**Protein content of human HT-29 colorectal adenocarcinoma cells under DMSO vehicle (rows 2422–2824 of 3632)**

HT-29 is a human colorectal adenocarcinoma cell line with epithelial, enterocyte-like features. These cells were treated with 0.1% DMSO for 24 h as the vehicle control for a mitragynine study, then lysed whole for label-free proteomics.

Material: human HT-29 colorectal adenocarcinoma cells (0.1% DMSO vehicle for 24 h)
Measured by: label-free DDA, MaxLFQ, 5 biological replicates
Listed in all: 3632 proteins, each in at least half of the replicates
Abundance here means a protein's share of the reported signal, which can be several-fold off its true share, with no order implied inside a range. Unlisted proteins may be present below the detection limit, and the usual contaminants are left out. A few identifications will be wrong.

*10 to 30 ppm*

| gene | protein name |
| --- | --- |
| A5Y5A3 | PC1/MRPS28 fusion protein |
| ABCB8 | Mitochondrial potassium channel ATP-binding subunit |
| ABT1 | Activator of basal transcription 1 |
| AGL | Glycogen debranching enzyme |
| AGR3 | Anterior gradient protein 3 |
| AIFM2 | Ferroptosis suppressor protein 1 |
| AK4 | Adenylate kinase 4, mitochondrial |
| AKAP8 | A-kinase anchor protein 8 |
| AKAP8L | A-kinase anchor protein 8-like |
| ALDH1B1 | Aldehyde dehydrogenase X, mitochondrial |
| ALDH9A1 | 4-trimethylaminobutyraldehyde dehydrogenase |
| ANXA13 | Annexin A13 |
| AP2A2 | AP-2 complex subunit alpha-2 |
| AP2B1 | AP-2 complex subunit beta |
| APEH | Acylamino-acid-releasing enzyme |
| ARFGAP2 | ADP-ribosylation factor GTPase-activating protein 2 |
| ARFGEF2 | Brefeldin A-inhibited guanine nucleotide-exchange protein 2 |
| ARG1 | Arginase-1 |
| ARHGEF16 | Rho guanine nucleotide exchange factor 16 |
| ARHGEF2 | Rho guanine nucleotide exchange factor 2 |
| ARID1A | AT-rich interactive domain-containing protein 1A |
| ARL8A | ADP-ribosylation factor-like protein 8A |
| ARMCX3 | Armadillo repeat-containing X-linked protein 3 |
| ATAD1 | Outer mitochondrial transmembrane helix translocase |
| ATP13A2 | Polyamine-transporting ATPase 13A2 |
| ATP2B4 | Plasma membrane calcium-transporting ATPase 4 |
| ATP6V0A2 | V-type proton ATPase 116 kDa subunit a 2 |
| ATP8B1 | Phospholipid-transporting ATPase IC |
| AURKB | Aurora kinase B |
| B4DGC1 | cDNA FLJ59877, highly similar to LAG1 longevity assurance homolog 5 |
| B4GALT7 | Beta-1,4-galactosyltransferase 7 |
| B7Z2R3 | Tight junction protein 2 |
| B7Z532 | 60 kDa heat shock protein, mitochondrial |
| BAK1 | Bcl-2 homologous antagonist/killer |
| BAZ1A | Bromodomain adjacent to zinc finger domain protein 1A |
| BCAS1 | Breast carcinoma-amplified sequence 1 |
| BPNT2 | Golgi-resident adenosine 3',5'-bisphosphate 3'-phosphatase |
| BRD2 | Bromodomain-containing protein 2 |
| CARD19 | Caspase recruitment domain-containing protein 19 |
| CARS1 | Cysteine--tRNA ligase, cytoplasmic |
| CD55 | Complement decay-accelerating factor |
| CDC42SE2 | CDC42 small effector protein 2 |
| CEACAM1 | Cell adhesion molecule CEACAM1 |
| CENPB | Major centromere autoantigen B |
| CFH | Complement factor H |
| CKAP5 | Cytoskeleton-associated protein 5 |
| CKB | Creatine kinase B-type |
| CKMT1A | Creatine kinase U-type, mitochondrial |
| CMAS | N-acylneuraminate cytidylyltransferase |
| CMTM6 | CKLF-like MARVEL transmembrane domain-containing protein 6 |
| CNOT10 | CCR4-NOT transcription complex subunit 10 |
| CPD | Carboxypeptidase D |
| CPSF1 | Cleavage and polyadenylation specificity factor subunit 1 |
| CPSF4 | Cleavage and polyadenylation specificity factor subunit 4 |
| CRNKL1 | Crooked neck-like protein 1 |
| CTSC | Dipeptidyl peptidase 1 |
| DCPS | m7GpppX diphosphatase |
| DDB1 | DNA damage-binding protein 1 |
| DIDO1 | Death-inducer obliterator 1 |
| DIP2B | Disco-interacting protein 2 homolog B |
| DNAJB14 | DnaJ homolog subfamily B member 14 |
| DOLK | Dolichol kinase |
| DPP3 | Dipeptidyl peptidase 3 |
| DRG1 | Developmentally-regulated GTP-binding protein 1 |
| DTX3L | E3 ubiquitin-protein ligase DTX3L |
| DUT | Deoxyuridine 5'-triphosphate nucleotidohydrolase, mitochondrial |
| EGFR | Epidermal growth factor receptor |
| ELOVL7 | Very long chain fatty acid elongase 7 |
| EMC10 | ER membrane protein complex subunit 10 |
| EPB41L2 | Band 4.1-like protein 2 |
| ERGIC3 | Endoplasmic reticulum-Golgi intermediate compartment protein 3 |
| ERLIN1 | Erlin-1 |
| ERLIN2 | Erlin-2 |
| EXOSC1 | Exosome complex component CSL4 |
| FAM241A | Uncharacterized protein FAM241A |
| FAM8A1 | Protein FAM8A1 |
| FDXR | NADPH:adrenodoxin oxidoreductase, mitochondrial |
| FGF19 | Fibroblast growth factor 19 |
| FKBP8 | Peptidyl-prolyl cis-trans isomerase FKBP8 |
| FNDC3A | Fibronectin type-III domain-containing protein 3A |
| FOXA1 | Hepatocyte nuclear factor 3-alpha |
| GALNT14 | Polypeptide N-acetylgalactosaminyltransferase 14 |
| GDA | Guanine deaminase |
| GIPC1 | PDZ domain-containing protein GIPC1 |
| GNA11 | Guanine nucleotide-binding protein subunit alpha-11 |
| GNA13 | Guanine nucleotide-binding protein subunit alpha-13 |
| GNL1 | Guanine nucleotide-binding protein-like 1 |
| GNPDA1 | Glucosamine-6-phosphate deaminase 1 |
| GORASP2 | Golgi reassembly-stacking protein 2 |
| GPAT4 | Glycerol-3-phosphate acyltransferase 4 |
| GPR107 | Protein GPR107 |
| GPX4 | Phospholipid hydroperoxide glutathione peroxidase GPX4 |
| GRB2 | Growth factor receptor-bound protein 2 |
| GRHPR | Glyoxylate reductase/hydroxypyruvate reductase |
| GSK3A | Glycogen synthase kinase-3 alpha |
| GSTO1 | Glutathione S-transferase omega-1 |
| GTF2F1 | General transcription factor IIF subunit 1 |
| GTF2F2 | General transcription factor IIF subunit 2 |
| GTPBP1 | GTP-binding protein 1 |
| HARS2 | Histidine--tRNA ligase, mitochondrial |
| HEATR5B | HEAT repeat-containing protein 5B |
| HNRNPLL | Heterogeneous nuclear ribonucleoprotein L-like |
| HSD17B7 | 3-keto-steroid reductase/17-beta-hydroxysteroid dehydrogenase 7 |
| ILK | Scaffold protein ILK |
| ILKAP | Integrin-linked kinase-associated serine/threonine phosphatase 2C |
| IMPA1 | Inositol monophosphatase 1 |
| INO80 | Chromatin-remodeling ATPase INO80 |
| IRAK1 | Interleukin-1 receptor-associated kinase 1 |
| ISG20L2 | Interferon-stimulated 20 kDa exonuclease-like 2 |
| ITGA2 | Integrin alpha-2 |
| JPT2 | Jupiter microtubule associated homolog 2 |
| KMT2A | Histone-lysine N-methyltransferase 2A |
| KPNA6 | Importin subunit alpha-7 |
| KRI1 | Protein KRI1 homolog |
| LACTB | Serine beta-lactamase-like protein LACTB, mitochondrial |
| LANCL1 | Glutathione S-transferase LANCL1 |
| LARP4B | La-related protein 4B |
| LEMD2 | LEM domain-containing protein 2 |
| LMAN2L | VIP36-like protein |
| LMO7 | LIM domain only protein 7 |
| LPGAT1 | Acyl-CoA:lysophosphatidylglycerol acyltransferase 1 |
| LRATD2 | Protein LRATD2 |
| LRPAP1 | Alpha-2-macroglobulin receptor-associated protein |
| LRRFIP1 | Leucine-rich repeat flightless-interacting protein 1 |
| MAP1LC3B2 | Microtubule-associated protein 1 light chain 3 beta 2 |
| MAP4K4 | Mitogen-activated protein kinase kinase kinase kinase 4 |
| MCM6 | DNA replication licensing factor MCM6 |
| MDC1 | Mediator of DNA damage checkpoint protein 1 |
| MED14 | Mediator of RNA polymerase II transcription subunit 14 |
| MFGE8 | Lactadherin |
| MLYCD | Malonyl-CoA decarboxylase, mitochondrial |
| MMUT | Methylmalonyl-CoA mutase, mitochondrial |
| MRM1 | rRNA methyltransferase 1, mitochondrial |
| MRM2 | rRNA methyltransferase 2, mitochondrial |
| MRRF | Ribosome-recycling factor, mitochondrial |
| MTA3 | Metastasis-associated protein MTA3 |
| MTHFD1L | Monofunctional C1-tetrahydrofolate synthase, mitochondrial |
| MYO19 | Unconventional myosin-XIX |
| MYO5C | Unconventional myosin-Vc |
| NDUFAF7 | Protein arginine methyltransferase NDUFAF7, mitochondrial |
| NFAT5 | Nuclear factor of activated T-cells 5 |
| NIPA1 | Magnesium transporter NIPA1 |
| NIPBL | Nipped-B-like protein |
| NLRX1 | NLR family member X1 |
| NOM1 | Nucleolar MIF4G domain-containing protein 1 |
| NPEPPS | Puromycin-sensitive aminopeptidase |
| NPLOC4 | Nuclear protein localization protein 4 homolog |
| NSA2 | Ribosome biogenesis protein NSA2 homolog |
| NSD2 | Histone-lysine N-methyltransferase NSD2 |
| NT5DC2 | 5'-nucleotidase domain-containing protein 2 |
| NUFIP2 | FMR1-interacting protein NUFIP2 |
| NUP50 | Nuclear pore complex protein Nup50 |
| NUP54 | Nucleoporin p54 |
| NUP93 | Nuclear pore complex protein Nup93 |
| NXF1 | Nuclear RNA export factor 1 |
| OSBPL3 | Oxysterol-binding protein-related protein 3 |
| P4HA1 | Prolyl 4-hydroxylase subunit alpha-1 |
| PAPSS2 | Bifunctional 3'-phosphoadenosine 5'-phosphosulfate synthase 2 |
| PARD6B | Partitioning defective 6 homolog beta |
| PARL | Presenilin-associated rhomboid-like protein, mitochondrial |
| PARP14 | Protein mono-ADP-ribosyltransferase PARP14 |
| PARS2 | Probable proline--tRNA ligase, mitochondrial |
| PCDH1 | Protocadherin-1 |
| PCYT1A | Choline-phosphate cytidylyltransferase A |
| PDZD11 | PDZ domain-containing protein 11 |
| PEX16 | Peroxisomal membrane protein PEX16 |
| PGLS | 6-phosphogluconolactonase |
| PHF2 | Lysine-specific demethylase PHF2 |
| PI4K2A | Phosphatidylinositol 4-kinase type 2-alpha |
| PIEZO1 | PIEZO1 |
| PIR | Pirin |
| PKP1 | Plakophilin-1 |
| PLAA | Phospholipase A-2-activating protein |
| PLS3 | Plastin-3 |
| POGLUT1 | Protein O-glucosyltransferase 1 |
| POLE3 | DNA polymerase epsilon subunit 3 |
| POLR1A | DNA-directed RNA polymerase I subunit RPA1 |
| POLR1E | DNA-directed RNA polymerase I subunit RPA49 |
| POLR2A | DNA-directed RNA polymerase II subunit RPB1 |
| PPM1G | Protein phosphatase 1G |
| PPP1R8 | Nuclear inhibitor of protein phosphatase 1 |
| PPWD1 | Peptidylprolyl isomerase domain and WD repeat-containing protein 1 |
| PRMT5 | Protein arginine N-methyltransferase 5 |
| PSMA5 | Proteasome subunit alpha type-5 |
| PSMD6 | 26S proteasome non-ATPase regulatory subunit 6 |
| PSMG1 | Proteasome assembly chaperone 1 |
| PSMG2 | Proteasome assembly chaperone 2 |
| PTP4A2 | Protein tyrosine phosphatase type IVA 2 |
| PTPN12 | Tyrosine-protein phosphatase non-receptor type 12 |
| PTPRF | Receptor-type tyrosine-protein phosphatase F |
| PTPRK | Receptor-type tyrosine-protein phosphatase kappa |
| PXN | Paxillin |
| PYGL | Glycogen phosphorylase, liver form |
| QSOX1 | Sulfhydryl oxidase 1 |
| QSOX2 | Sulfhydryl oxidase 2 |
| RAB32 | Ras-related protein Rab-32 |
| RAB43 | Ras-related protein Rab-43 |
| RBBP5 | Retinoblastoma-binding protein 5 |
| RBM12 | RNA-binding protein 12 |
| REEP4 | Receptor expression-enhancing protein 4 |
| RHBDF1 | Inactive rhomboid protein 1 |
| RNF213 | E3 ubiquitin-protein ligase RNF213 |
| RPS6KA3 | Ribosomal protein S6 kinase alpha-3 |
| RRM2 | Ribonucleoside-diphosphate reductase subunit M2 |
| RSU1 | Ras suppressor protein 1 |
| RTCA | RNA 3'-terminal phosphate cyclase |
| RTRAF | RNA transcription, translation and transport factor protein |
| S100A9 | Protein S100-A9 |
| SAR1B | Small COPII coat GTPase SAR1B |
| SCAF1 | Splicing factor, arginine/serine-rich 19 |
| SCFD1 | Sec1 family domain-containing protein 1 |
| SDHAF2 | Succinate dehydrogenase assembly factor 2, mitochondrial |
| SERPINB5 | Serpin B5 |
| SFT2D3 | Vesicle transport protein SFT2C |
| SGPP1 | Sphingosine-1-phosphate phosphatase 1 |
| SH3BGRL | Adapter SH3BGRL |
| SHMT1 | Serine hydroxymethyltransferase, cytosolic |
| SLC12A7 | Solute carrier family 12 member 7 |
| SLC19A1 | Reduced folate transporter |
| SLC25A12 | Electrogenic aspartate/glutamate antiporter SLC25A12, mitochondrial |
| SLC25A16 | Solute carrier family 25 member 16 |
| SLC30A6 | Zinc transporter 6 |
| SLC44A1 | Choline transporter-like protein 1 |
| SLC7A6 | Y+L amino acid transporter 2 |
| SMARCA2 | SWI/SNF-related matrix-associated actin-dependent regulator of chromatin subfamily A member 2 |
| SMARCD1 | SWI/SNF-related matrix-associated actin-dependent regulator of chromatin subfamily D member 1 |
| SMC4 | Structural maintenance of chromosomes protein 4 |
| SMCHD1 | Structural maintenance of chromosomes flexible hinge domain-containing protein 1 |
| SNX1 | Sorting nexin-1 |
| SPG7 | Mitochondrial inner membrane m-AAA protease component paraplegin |
| SPNS1 | Protein spinster homolog 1 |
| SPTAN1 | Spectrin alpha chain, non-erythrocytic 1 |
| SREK1 | Splicing regulatory glutamine/lysine-rich protein 1 |
| SRP54 | Signal recognition particle subunit SRP54 |
| ST14 | Suppressor of tumorigenicity 14 protein |
| STX3 | Syntaxin-3 |
| STX7 | Syntaxin-7 |
| SUGT1 | Protein SGT1 homolog |
| SUMO1 | Small ubiquitin-related modifier 1 |
| SUN1 | SUN domain-containing protein 1 |
| TAPT1 | Transmembrane anterior posterior transformation protein 1 homolog |
| TBCB | Tubulin-folding cofactor B |
| TBK1 | Serine/threonine-protein kinase TBK1 |
| TBXAS1 | Thromboxane-A synthase |
| TCF20 | Transcription factor 20 |
| TEAD3 | Transcriptional enhancer factor TEF-5 |
| TFB1M | Dimethyladenosine transferase 1, mitochondrial |
| TGOLN2 | Trans-Golgi network integral membrane protein 2 |
| THOC1 | THO complex subunit 1 |
| TIMM21 | Mitochondrial import inner membrane translocase subunit Tim21 |
| TJP3 | Tight junction protein ZO-3 |
| TMEM126B | Complex I assembly factor TMEM126B, mitochondrial |
| TMEM238 | Transmembrane protein 238 |
| TMLHE | Trimethyllysine dioxygenase, mitochondrial |
| TMTC3 | Protein O-mannosyl-transferase TMTC3 |
| TNIK | TRAF2 and NCK-interacting protein kinase |
| TNKS1BP1 | 182 kDa tankyrase-1-binding protein |
| TOR1AIP2 | Torsin-1A-interacting protein 2 |
| TPP1 | Tripeptidyl-peptidase 1 |
| TRIP12 | E3 ubiquitin-protein ligase TRIP12 |
| TRPT1 | tRNA 2'-phosphotransferase 1 |
| TRRAP | Transformation/transcription domain associated protein |
| TTLL12 | Tubulin--tyrosine ligase-like protein 12 |
| TUBB2A | Tubulin beta-2A chain |
| UBQLN1 | Ubiquilin-1 |
| UGT1A8 | UDP-glucuronosyltransferase 1A8 |
| USO1 | General vesicular transport factor p115 |
| USP36 | Ubiquitin carboxyl-terminal hydrolase 36 |
| USP8 | Ubiquitin carboxyl-terminal hydrolase 8 |
| UTP25 | U3 small nucleolar RNA-associated protein 25 homolog |
| WASHC5 | WASH complex subunit 5 |
| WDR11 | WD repeat-containing protein 11 |
| WDR6 | tRNA (34-2'-O)-methyltransferase regulator WDR6 |
| YIF1B | Protein YIF1B |
| YKT6 | Synaptobrevin homolog YKT6 |
| ZC3H11A | Zinc finger CCCH domain-containing protein 11A |
| ZDHHC6 | Palmitoyltransferase ZDHHC6 |
| ZKSCAN1 | Zinc finger protein with KRAB and SCAN domains 1 |
| ZMYND8 | MYND-type zinc finger-containing chromatin reader ZMYND8 |
| ZNF346 | Zinc finger protein 346 |
| ZNF512 | Zinc finger protein 512 |
| ZNF629 | Zinc finger protein 629 |

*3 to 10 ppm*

| gene | protein name |
| --- | --- |
| ACO1 | Cytoplasmic aconitate hydratase |
| B2R704 | cDNA, FLJ93207, highly similar to Homo sapiens microtubule-associated protein 7 (MAP7), mRNA |
| B4DVS4 | cDNA FLJ57619, highly similar to Delta 3,5-delta 2,4-dienoyl-CoA isomerase, mitochondrial |
| BACC1 | BPTF-associated chromatin complex component 1 |
| BAG6 | Large proline-rich protein BAG6 |
| BCKDK | Branched-chain alpha-ketoacid dehydrogenase kinase |
| BCL7C | B-cell CLL/lymphoma 7 protein family member C |
| BRD1 | Bromodomain-containing protein 1 |
| CBR4 | 3-oxoacyl-[acyl-carrier-protein] reductase |
| CCAR2 | Cell cycle and apoptosis regulator protein 2 |
| CDK5 | Cyclin-dependent kinase 5 |
| CENPC | Centromere protein C |
| CFAP20 | Cilia- and flagella-associated protein 20 |
| CLCC1 | Chloride channel CLIC-like protein 1 |
| CMTR2 | Cap-specific mRNA (nucleoside-2'-O-)-methyltransferase 2 |
| COPS3 | COP9 signalosome complex subunit 3 |
| COQ8A | Atypical kinase COQ8A, mitochondrial |
| DCTPP1 | dCTP pyrophosphatase 1 |
| DDX60L | RNA helicase |
| DHRS13 | Dehydrogenase/reductase SDR family member 13 |
| DHX16 | Pre-mRNA-splicing factor ATP-dependent RNA helicase DHX16 |
| DHX35 | Probable ATP-dependent RNA helicase DHX35 |
| DIABLO | Diablo IAP-binding mitochondrial protein |
| DNAAF5 | Dynein axonemal assembly factor 5 |
| DNAJC1 | DnaJ homolog subfamily C member 1 |
| DNAJC8 | DnaJ homolog subfamily C member 8 |
| DYNLRB1 | Dynein light chain roadblock-type 1 |
| ELAC2 | Zinc phosphodiesterase ELAC protein 2 |
| EXOSC10 | Exosome complex component 10 |
| EXOSC3 | Exosome complex component RRP40 |
| FANCI | Fanconi anemia group I protein |
| FARP1 | FERM, ARHGEF and pleckstrin domain-containing protein 1 |
| FAT1 | Protocadherin Fat 1 |
| FGFR2-AHCYL1 | Adenosylhomocysteinase |
| FHL2 | Four and a half LIM domains protein 2 |
| FLII | Protein flightless-1 homolog |
| FN3KRP | Ketosamine-3-kinase |
| FNBP1L | Formin-binding protein 1-like |
| FRYL | Protein furry homolog-like |
| GGCX | Vitamin K-dependent gamma-carboxylase |
| GNAI1 | Guanine nucleotide-binding protein G(i) subunit alpha-1 |
| GOLGA3 | Golgin subfamily A member 3 |
| GOSR2 | Golgi SNAP receptor complex member 2 |
| GPX2 | Glutathione peroxidase 2 |
| GTF2H4 | General transcription factor IIH subunit 4 |
| H2BC1 | Histone H2B type 1-A |
| HEBP1 | Heme-binding protein 1 |
| HGD | Homogentisate 1,2-dioxygenase |
| HSDL1 | Inactive hydroxysteroid dehydrogenase-like protein 1 |
| ITCH | E3 ubiquitin-protein ligase Itchy homolog |
| ITPA | Inosine triphosphate pyrophosphatase |
| KDSR | 3-ketodihydrosphingosine reductase |
| KIF23 | Kinesin-like protein KIF23 |
| KPNA3 | Importin subunit alpha-4 |
| KTN1 | Kinectin |
| LANCL2 | LanC-like protein 2 |
| LDLR | Low-density lipoprotein receptor |
| LIG1 | DNA ligase 1 |
| LYPLAL1 | Lysophospholipase-like protein 1 |
| MAGED2 | Melanoma-associated antigen D2 |
| MMP24OS | Protein MMP24OS |
| MORF4L1 | Mortality factor 4-like protein 1 |
| MTA1 | Metastasis-associated protein MTA1 |
| MYO1E | Unconventional myosin-Ie |
| NBAS | NBAS subunit of NRZ tethering complex |
| NCBP2 | Nuclear cap-binding protein subunit 2 |
| NFIB | Nuclear factor 1 |
| NOL10 | Nucleolar protein 10 |
| NOSIP | Nitric oxide synthase-interacting protein |
| PBRM1 | Protein polybromo-1 |
| PDCD6IP | Programmed cell death 6-interacting protein |
| PDHX | Pyruvate dehydrogenase protein X component, mitochondrial |
| PECR | Peroxisomal trans-2-enoyl-CoA reductase |
| PIP4K2B | Phosphatidylinositol 5-phosphate 4-kinase type-2 beta |
| POLR2C | DNA-directed RNA polymerase II subunit RPB3 |
| PPAT | Amidophosphoribosyltransferase |
| PPIE | Peptidyl-prolyl cis-trans isomerase E |
| PPME1 | Protein phosphatase methylesterase 1 |
| PPP5C | Serine/threonine-protein phosphatase 5 |
| PRNP | Major prion protein |
| PRPS2 | Ribose-phosphate pyrophosphokinase 2 |
| RABGAP1 | Rab GTPase-activating protein 1 |
| RAI1 | Retinoic acid-induced protein 1 |
| RBM27 | RNA-binding protein 27 |
| RBMS2 | RNA-binding motif, single-stranded-interacting protein 2 |
| RBMX2 | RNA-binding motif protein, X-linked 2 |
| RFC4 | Replication factor C subunit 4 |
| RNF139 | E3 ubiquitin-protein ligase RNF139 |
| RPS19BP1 | Active regulator of SIRT1 |
| RPUSD2 | Pseudouridylate synthase RPUSD2 |
| SCRIB | Protein scribble homolog |
| SKIC3 | Superkiller complex protein 3 |
| SKIC8 | Superkiller complex protein 8 |
| SLC38A10 | Solute carrier family 38 member 10 |
| SLC39A1 | Zinc transporter ZIP1 |
| SMARCAD1 | SWI/SNF-related matrix-associated actin-dependent regulator of chromatin subfamily A containing DEAD/H box 1 |
| SNIP1 | Smad nuclear-interacting protein 1 |
| SNX8 | Sorting nexin-8 |
| SOX8 | SRY-box transcription factor 8 |
| SP110 | Sp110 nuclear body protein |
| SUN2 | SUN domain-containing protein 2 |
| TESC | Calcineurin B homologous protein 3 |
| TMBIM6 | Bax inhibitor 1 |
| TMEM185B | Transmembrane protein 185B |
| TMEM45B | Transmembrane protein 45B |
| TMOD3 | Tropomodulin-3 |
| TPM4 | Tropomyosin alpha-4 chain |
| TRIM33 | E3 ubiquitin-protein ligase TRIM33 |
| TWNK | Twinkle mtDNA helicase |
| UBXN4 | UBX domain-containing protein 4 |
| UCHL3 | Ubiquitin carboxyl-terminal hydrolase isozyme L3 |
| UHRF2 | E3 ubiquitin-protein ligase UHRF2 |
| UXS1 | UDP-glucuronic acid decarboxylase 1 |
| VEZT | Vezatin |
| WDR44 | WD repeat-containing protein 44 |
| WRNIP1 | ATPase WRNIP1 |
| YES1 | Tyrosine-protein kinase Yes |
| ZC3H14 | Zinc finger CCCH domain-containing protein 14 |
| ZNF574 | Zinc finger protein 574 |
| ZNF616 | Zinc finger protein 616 |
| ZNF622 | Cytoplasmic 60S subunit biogenesis factor ZNF622 |